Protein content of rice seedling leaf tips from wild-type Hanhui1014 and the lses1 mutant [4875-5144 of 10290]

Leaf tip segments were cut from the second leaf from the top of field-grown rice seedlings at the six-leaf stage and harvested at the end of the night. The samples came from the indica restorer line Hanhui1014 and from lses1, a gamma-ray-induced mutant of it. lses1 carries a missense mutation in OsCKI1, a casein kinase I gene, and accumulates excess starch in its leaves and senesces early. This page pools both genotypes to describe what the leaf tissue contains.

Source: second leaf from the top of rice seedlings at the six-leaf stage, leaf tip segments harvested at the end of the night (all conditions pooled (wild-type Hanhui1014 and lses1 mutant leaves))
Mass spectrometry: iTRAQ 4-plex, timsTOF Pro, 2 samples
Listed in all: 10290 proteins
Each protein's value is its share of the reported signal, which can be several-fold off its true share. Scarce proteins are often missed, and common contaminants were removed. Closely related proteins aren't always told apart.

Os01g0530400 (Os01g0530400 protein): 24 ppm; OsJ_02073 (Glutaredoxin domain-containing protein): 24 ppm; A0A1L1Z6T1 (RXY1): 24 ppm; GRXS4 (Monothiol glutaredoxin-S4, mitochondrial): 24 ppm; prx86 (Peroxidase): 24 ppm; OsI_23305 (Peroxidase): 24 ppm; A0A0E0IG60 (DNA-directed RNA polymerase RpoA/D/Rpb3-type domain-containing protein): 24 ppm; OsI_30378 (DNA-directed RNA polymerase RpoA/D/Rpb3-type domain-containing protein): 24 ppm; Os09g0110400 (Os09g0110400 protein): 24 ppm; OsI_37417 (FAD-binding PCMH-type domain-containing protein): 24 ppm; H0825G02.4 (Glycosyltransferase): 24 ppm; A0A0E0GP99 (Glycosyltransferase): 24 ppm; A0A0E0G7N9 (HMA domain-containing protein): 24 ppm; P0476H10.30-1 (Copper chaperone homolog CCH): 24 ppm; P0476H10.30-2 (Os02g0530100 protein): 24 ppm; Q9SE04 (Copper chaperone homolog CCH): 24 ppm; OsI_07492 (HMA domain-containing protein): 24 ppm; Os02g0530100 (Os02g0530100 protein): 24 ppm; LOC_Os10g38730 (Glutathione S-transferase GSTU6 putative expressed): 24 ppm; Os04g0603000 (Glucose-6-phosphate 1-epimerase): 24 ppm; A0A0E0H5K0 (Glucose-6-phosphate 1-epimerase): 24 ppm; OSIGBa0118P15.1 (Glucose-6-phosphate 1-epimerase): 24 ppm; OSJNBa0041A02.19 (Glucose-6-phosphate 1-epimerase): 24 ppm; OsJ_16052 (Glucose-6-phosphate 1-epimerase): 24 ppm; OsI_17276 (Glucose-6-phosphate 1-epimerase): 24 ppm; OsI_16908 (T-complex protein 1 subunit alpha): 24 ppm; A0A0E0H3Y8 (T-complex protein 1 subunit alpha): 24 ppm; A0A0E0HYH3 (Uncharacterized protein): 24 ppm.
P0523A04.122 (Chloroplast lumen common protein family-like protein): 24 ppm; Os07g0158200 (Hydrolase TatD family like protein): 24 ppm; OsJ_29312 (Uncharacterized protein): 24 ppm; OsI_31321 (Uncharacterized protein): 24 ppm; A0A0E0IJD3 (Uncharacterized protein): 24 ppm; Os06g0320000 (Thioredoxin-like protein Clot): 24 ppm; A0A0E0G4R3 (Thioredoxin-like protein Clot): 24 ppm; OsI_22750 (Thioredoxin-like protein Clot): 24 ppm; A0A0E0J850 (Enoyl reductase (ER) domain-containing protein): 24 ppm; A0A0E0J849 (Enoyl reductase (ER) domain-containing protein): 24 ppm; Os05g0129100 (Os05g0129100 protein): 24 ppm; A0A0E0FSP0 (J domain-containing protein): 24 ppm; OsI_03618 (Uncharacterized protein): 24 ppm; Os01g0730500 (Os01g0730500 protein): 24 ppm; OsI_28763 (tyrosine--tRNA ligase): 24 ppm; OsJ_07374 (tyrosine--tRNA ligase): 24 ppm; A0A0E0IA52 (tyrosine--tRNA ligase): 24 ppm; OsJ_16095 (26S proteasome non-ATPase regulatory subunit 1 homolog): 24 ppm; A0A0E0H5I3 (EF-hand domain-containing protein): 24 ppm; B0403H10-OSIGBa0105A11.10 (B0403H10-OSIGBa0105A11.10 protein): 24 ppm; OsI_17261 (EF-hand domain-containing protein): 24 ppm; Os04g0601400 (OSJNBa0041A02.4 protein): 24 ppm; OsI_21011 (Eukaryotic translation initiation factor 3 subunit D): 23 ppm; A0A0E0HII8 (Eukaryotic translation initiation factor 3 subunit D): 23 ppm; OsJ_26917 (Eukaryotic translation initiation factor 3 subunit D): 23 ppm; Os05g0566500 (Eukaryotic translation initiation factor 3 subunit D): 23 ppm; P0684C01.5-1 (Eukaryotic translation initiation factor 3 subunit A): 23 ppm; eIF3a (Eukaryotic translation initiation factor 3 subunit A): 23 ppm.
OsI_00169 (Eukaryotic translation initiation factor 3 subunit A): 23 ppm; A0A0E0GIE0 (Threonylcarbamoyl-AMP synthase): 23 ppm; Os03g0201600 (Os03g0201600 protein): 23 ppm; OsI_10418 (Threonylcarbamoyl-AMP synthase): 23 ppm; OsI_35314 (Protein TPLATE): 23 ppm; LOC_Os11g07470 (Expressed protein): 23 ppm; A0A0E0IYU2 (Protein TPLATE): 23 ppm; A0A0E0IYU3 (Protein TPLATE): 23 ppm; Os08g0478200 (ATP synthase subunit d mitochondrial): 23 ppm; OsI_29610 (ATP synthase subunit d mitochondrial): 23 ppm; A0A0E0GUX4 (Large ribosomal subunit protein uL4 C-terminal domain-containing protein): 23 ppm; OSJNBa0094F01.24 (Os03g0796501 protein): 23 ppm; OsI_13894 (ENT domain-containing protein): 23 ppm; Os02g0821800 (Os02g0821800 protein): 23 ppm; A0A0E0GF08 (Fibrillarin): 23 ppm; OsI_18646 (Uncharacterized protein): 23 ppm; A0A0E0HA87 (Fibrillarin): 23 ppm; OSJNBa0029B02.2 (Putative fibrillarin protein): 23 ppm; P0474F11.25-1 (Putative fibrillarin): 23 ppm; OsI_09490 (Uncharacterized protein): 23 ppm; Os05g0176000 (Os05g0176000 protein): 23 ppm; A0A0E0J1T8 (C3H1-type domain-containing protein): 23 ppm; LOC_Os11g28270 (Zinc finger CCCH type domain containing protein ZFN putative expressed): 23 ppm; A0A0E0J1U0 (C3H1-type domain-containing protein): 23 ppm; A0A0E0J1T9 (C3H1-type domain-containing protein): 23 ppm; Os11g0472000 (Zinc finger CCCH domain-containing protein 63): 23 ppm; U5KNJ1 (Zinc finger protein): 23 ppm; OsI_36059 (C3H1-type domain-containing protein): 23 ppm.
OsJ_33853 (C3H1-type domain-containing protein): 23 ppm; OsI_35794 (ATP-dependent (S)-NAD(P)H-hydrate dehydratase): 23 ppm; A0A0E0G423 (U2A'/phosphoprotein 32 family A C-terminal domain-containing protein): 23 ppm; OsI_06481 (Uncharacterized protein): 23 ppm; Os02g0234800 (Os02g0234800 protein): 23 ppm; OsRpt6 (26S proteasome ATPase subunit Rpt6): 23 ppm; OsI_06305 (AAA+ ATPase domain-containing protein): 23 ppm; A0A0E0G3I9 (AAA+ ATPase domain-containing protein): 23 ppm; ALS (Acetolactate synthase): 23 ppm; Os09g0373000 (Mitochondrial pyruvate carrier): 23 ppm; OsI_31133 (Mitochondrial pyruvate carrier): 23 ppm; A0A0E0IIL2 (Mitochondrial pyruvate carrier): 23 ppm; Os05g0244600 (Os05g0244600 protein): 23 ppm; A0A0E0HBE1 (Single-stranded DNA binding protein Ssb-like OB fold domain-containing protein): 23 ppm; OsI_19137 (Single-stranded DNA binding protein Ssb-like OB fold domain-containing protein): 23 ppm; OSIGBa0123D13.4 (OSIGBa0123D13.4 protein): 23 ppm; Os04g0102600 (OSJNBa0068L06.9 protein): 23 ppm; A0A0E0GWZ2 (Peptidase S26 domain-containing protein): 23 ppm; OsI_14504 (Peptidase S26 domain-containing protein): 23 ppm; OsJ_10874 (Beta-adaptin-like protein): 23 ppm; A0A0E0GMI6 (Beta-adaptin-like protein): 23 ppm; Os03g0355600 (Os03g0355600 protein): 23 ppm; A0A0E0GMI5 (Beta-adaptin-like protein): 23 ppm; A0A0E0GMI7 (Beta-adaptin-like protein): 23 ppm; OsI_11602 (Beta-adaptin-like protein): 23 ppm; LOC_Os03g23950 (Beta-adaptin-like protein): 23 ppm; A0A0E0IN17 (Histone-binding protein RBBP4-like N-terminal domain-containing protein): 23 ppm; OsI_39039 (homocysteine S-methyltransferase): 23 ppm.
Os12g0607000 (Homocysteine S-methyltransferase 3): 23 ppm; A0A0E0JC75 (homocysteine S-methyltransferase): 23 ppm; OsJ_20118 (DUF1995 domain-containing protein): 23 ppm; A0A0E0FHV9 (DUF1995 domain-containing protein): 23 ppm; AOX1C (Ubiquinol oxidase 1c, mitochondrial): 23 ppm; OsI_08589 (Ubiquinol oxidase): 23 ppm; Os02g0152400 (Ribulose bisphosphate carboxylase small chain): 23 ppm; OsI_05882 (Ribulose bisphosphate carboxylase small chain): 23 ppm; A0A0E0FPJ1 (NECAP PHear domain-containing protein): 23 ppm; P0410E01.39-1 (Os01g0614700 protein): 23 ppm; OsI_02855 (NECAP PHear domain-containing protein): 23 ppm; OsJ_02601 (NECAP PHear domain-containing protein): 23 ppm; A0A0E0FPJ2 (NECAP PHear domain-containing protein): 23 ppm; P0046H10.37-1 (Os06g0254300 protein): 23 ppm; Os06g0254300 (Os06g0254300 protein): 23 ppm; OsI_22402 (Uncharacterized protein): 23 ppm; OsJ_20846 (Uncharacterized protein): 23 ppm; Os06g0254600 (Os06g0254600 protein): 23 ppm; OsI_22404 (EF-hand domain-containing protein): 23 ppm; OsJ_20850 (EF-hand domain-containing protein): 23 ppm; OsI_38431 (CN hydrolase domain-containing protein): 23 ppm; LOC_Os12g31830 (Hydrolase carbon-nitrogen family protein expressed): 23 ppm; Smt1-1 (Cycloartenol-C-24-methyltransferase 1): 23 ppm; A0A0E0ISD4 (NAD(P)H dehydrogenase (quinone)): 23 ppm; A0A0E0HIK3 (Era-type G domain-containing protein): 23 ppm; OsI_21018 (Uncharacterized protein): 23 ppm; Os05g0567300 (GTPase ERA-like, chloroplastic): 23 ppm; Os06g0286351 (Os06g0286351 protein): 23 ppm.
OsJ_21006 (Uncharacterized protein): 23 ppm; OsI_05082 (PsbP C-terminal domain-containing protein): 23 ppm; A0A0E0FYF3 (PsbP C-terminal domain-containing protein): 23 ppm; OsJ_04669 (PsbP C-terminal domain-containing protein): 23 ppm; A0A0E0ITY4 (NECAP PHear domain-containing protein): 23 ppm; LOC_Os10g33630 (Adaptin ear-binding coat-associated protein 2 putative expressed): 23 ppm; OsI_34018 (NECAP PHear domain-containing protein): 23 ppm; A0A0E0I751 (MORF/ORRM1/DAG-like MORF domain-containing protein): 23 ppm; Os08g0139100 (Os08g0139100 protein): 23 ppm; Os08g0254900 (Os08g0254900 protein): 23 ppm; OsJ_30270 (Nudix hydrolase domain-containing protein): 23 ppm; A0A0E0INE3 (Nudix hydrolase domain-containing protein): 23 ppm; OsI_32323 (Nudix hydrolase domain-containing protein): 23 ppm; A0A0E0HEV8 (CRAL-TRIO domain-containing protein): 23 ppm; OsI_01719 (Carboxypeptidase): 23 ppm; A0A0E0GMH8 (Carboxypeptidase): 23 ppm; Os01g0332800 (Carboxypeptidase): 23 ppm; OsI_15914 (COP9 signalosome complex subunit 8): 23 ppm; Os04g0428900 (Os04g0428900 protein): 23 ppm; A0A0E0H0W8 (COP9 signalosome complex subunit 8): 23 ppm; A0A0E0GA59 (cyanoalanine nitrilase): 23 ppm; NIT4 (Bifunctional nitrilase/nitrile hydratase NIT4): 23 ppm; Os12g0597600 (Os12g0597600 protein): 22 ppm; LOC_Os12g40560 (FLK putative expressed): 22 ppm; A0A0E0I5B7 (Ketoreductase domain-containing protein): 22 ppm; A0A0E0I5B6 (Ketoreductase domain-containing protein): 22 ppm; A0A0E0I5B5 (Ketoreductase domain-containing protein): 22 ppm; Os07g0578600 (5-formyltetrahydrofolate cyclo-ligase): 22 ppm.
OJ1199_H01.111-1 (5-formyltetrahydrofolate cyclo-ligase): 22 ppm; A0A0E0GLM4 (Glucose-6-phosphate 1-dehydrogenase): 22 ppm; OsI_11322 (Glucose-6-phosphate 1-dehydrogenase): 22 ppm; A0A0E0GLM5 (Glucose-6-phosphate 1-dehydrogenase): 22 ppm; Os03g0318500 (Glucose-6-phosphate 1-dehydrogenase): 22 ppm; OsJ_02009 (Alpha-galactosidase): 22 ppm; Os01g0518500 (Alpha-galactosidase): 22 ppm; A0A0E0I6K6 (L-gulonolactone oxidase): 22 ppm; OsJ_25816 (L-gulonolactone oxidase): 22 ppm; Os08g0114300 (Os08g0114300 protein): 22 ppm; OSIGBa0145M07.11 (Phenylalanine ammonia-lyase): 22 ppm; Os04g0518100 (Phenylalanine ammonia-lyase): 22 ppm; A0A0E0H385 (Phenylalanine ammonia-lyase): 22 ppm; OsI_16658 (Phenylalanine ammonia-lyase): 22 ppm; SPS4 (Probable sucrose-phosphate synthase 4): 22 ppm; K0031E03.46 (Putative sucrose-phosphate synthase): 22 ppm; A0A0E0HKP1 (Proteasome subunit beta): 22 ppm; A0A0E0IC92 (malate dehydrogenase): 22 ppm; OsI_29345 (Malate dehydrogenase): 22 ppm; OsI_00644 (Glycosyltransferase): 22 ppm; A0A0E0FH48 (Glycosyltransferase): 22 ppm; A0A0E0FNP1 (Uncharacterized protein): 22 ppm; Os02g0720900 (Os02g0720900 protein): 22 ppm; OsJ_08178 (Peptidase A1 domain-containing protein): 22 ppm; P0654B04.7-1 (Os02g0720900 protein): 22 ppm; OsI_08729 (Peptidase A1 domain-containing protein): 22 ppm; A0A0E0GCA6 (Peptidase A1 domain-containing protein): 22 ppm; A0A0E0I6N3 (Small ribosomal subunit protein uS15 N-terminal domain-containing protein): 22 ppm.
A0A0E0I6N4 (Small ribosomal subunit protein uS15 N-terminal domain-containing protein): 22 ppm; Os08g0117300 (Small ribosomal subunit protein uS15y): 22 ppm; OsI_27610 (Small ribosomal subunit protein uS15 N-terminal domain-containing protein): 22 ppm; OsJ_07145 (Ketoreductase domain-containing protein): 22 ppm; A0A0E0G886 (Ketoreductase domain-containing protein): 22 ppm; Os02g0557700 (Os02g0557700 protein): 22 ppm; OsI_07663 (Ketoreductase domain-containing protein): 22 ppm; GATB (Glutamyl-tRNA(Gln) amidotransferase subunit B, chloroplastic/mitochondrial): 22 ppm; Os02g0229400 (Os02g0229400 protein): 22 ppm; A0A0E0G3U4 (Major facilitator superfamily (MFS) profile domain-containing protein): 22 ppm; OsJ_05971 (Major facilitator superfamily (MFS) profile domain-containing protein): 22 ppm; A0A0E0G3U3 (Major facilitator superfamily (MFS) profile domain-containing protein): 22 ppm; OsI_11410 (non-specific serine/threonine protein kinase): 22 ppm; A0A0E0GLV8 (non-specific serine/threonine protein kinase): 22 ppm; Os03g0329700 (Os03g0329700 protein): 22 ppm; A0A0E0I235 (PI31 proteasome regulator N-terminal domain-containing protein): 22 ppm; OsI_26407 (PI31 proteasome regulator N-terminal domain-containing protein): 22 ppm; Os07g0548900 (Os07g0548900 protein): 22 ppm; OsI_38735 (Prefoldin subunit 3): 22 ppm; A0A0E0JB92 (Prefoldin subunit 3): 22 ppm; LOC_Os12g37590 (Prefoldin subunit 3): 22 ppm; OsI_08832 (SET domain-containing protein): 22 ppm; Os06g0192100 (Glycosyltransferase): 22 ppm; A0A0E0HM14 (Glycosyltransferase): 22 ppm; A0A0E0HKV3 (Ubiquitin-like domain-containing protein): 22 ppm; Os11g0145400 (Os11g0145400 protein): 22 ppm; LOC_Os11g04880 (Ubiquitin-like protein 5 putative expressed): 22 ppm; OsI_35087 (Ubiquitin-like domain-containing protein): 22 ppm.
Os12g0143150 (Os12g0143150 protein): 22 ppm; Os12g0143100 (Os12g0143100 protein): 22 ppm; A0A0E0J6K5 (Ubiquitin-like domain-containing protein): 22 ppm; LOC_Os12g04920 (GRF zinc finger family protein): 22 ppm; OsI_37438 (Ubiquitin-like domain-containing protein): 22 ppm; Os06g0559500 (Os06g0559500 protein): 22 ppm; OsI_23372 (Acid phosphatase): 22 ppm; A0A0E0HSI9 (Acid phosphatase): 22 ppm; OsI_05469 (RuBisCO large subunit-binding protein subunit beta, chloroplastic): 22 ppm; Os02g0102900 (60 kDa chaperonin beta subunit): 22 ppm; A0A0E0FZU3 (RuBisCO large subunit-binding protein subunit beta, chloroplastic): 22 ppm; OsI_23932 (protein-serine/threonine phosphatase): 22 ppm; A0A0E0HUC1 (protein-serine/threonine phosphatase): 22 ppm; OsI_27880 (Uncharacterized protein): 22 ppm; COMT (Flavone 3'-O-methyltransferase 1): 22 ppm; Os08g0157500 (Os08g0157500 protein): 22 ppm; LOC_Os11g29200 (Protein transport protein Sec24-like CEF putative expressed): 22 ppm; Os02g0533200 (Os02g0533200 protein): 22 ppm; A0A0E0I3V6 (Bet v I/Major latex protein domain-containing protein): 22 ppm; RSOsPR10 (Os12g0555000 protein): 22 ppm; PR10a (Pathogenesis-related protein): 22 ppm; A0A0E0GGC5 (chitinase): 22 ppm; OsI_03466 (Histone-binding protein RBBP4-like N-terminal domain-containing protein): 22 ppm; Os01g0710000 (Os01g0710000 protein): 22 ppm; Os02g0830100 (Os02g0830100 protein): 22 ppm; H0207B04.8 (H0207B04.8 protein): 22 ppm; Os04g0117100 (OSJNBb0050O03.8 protein): 22 ppm; OsI_14632 (Uncharacterized protein): 22 ppm.
A0A0E0GX64 (Uncharacterized protein): 22 ppm; AHAS (Acetolactate synthase): 22 ppm; A0A0E0IRA2 (Acetolactate synthase): 22 ppm; Os02g0510200 (Acetolactate synthase): 22 ppm; ALS1 (Acetolactate synthase 1, chloroplastic): 22 ppm; A0A0E0GUS5 (Peptidase M50 domain-containing protein): 22 ppm; EGY1 (Probable zinc metalloprotease EGY1, chloroplastic): 22 ppm; OsJ_12907 (Peptidase M50 domain-containing protein): 22 ppm; Os04g0561500 (OSJNBa0084K11.14 protein): 22 ppm; OsI_16976 (Prolyl endopeptidase): 22 ppm; A0A0E0H495 (Prolyl endopeptidase): 22 ppm; A0A0E0H496 (Prolyl endopeptidase): 22 ppm; OsI_21141 (GBF-interacting protein 1 N-terminal domain-containing protein): 22 ppm; OsI_32193 (Uncharacterized protein): 22 ppm; A0A0E0IMZ8 (Uncharacterized protein): 22 ppm; P0229B10.19-1 (Os09g0538000 protein): 22 ppm; P0229B10.19-2 (Os09g0538000 protein): 22 ppm; prx1 (Peroxidase): 22 ppm.